DHX33 DEAH-box helicase 33 in Chlorocebus sabaeus

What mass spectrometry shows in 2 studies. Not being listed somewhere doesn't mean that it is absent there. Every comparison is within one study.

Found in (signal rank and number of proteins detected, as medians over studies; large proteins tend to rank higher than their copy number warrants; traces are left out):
• COS-7 cells — no. 3300 of 7900 (1 study)
• Vero E6 cells (Chlorocebus sabaeus with Severe acute respiratory syndrome coronavirus 2) — no. 4000 of 6100 (1 study)
• Vero E6 cells — no. 4200 of 6100 (1 study)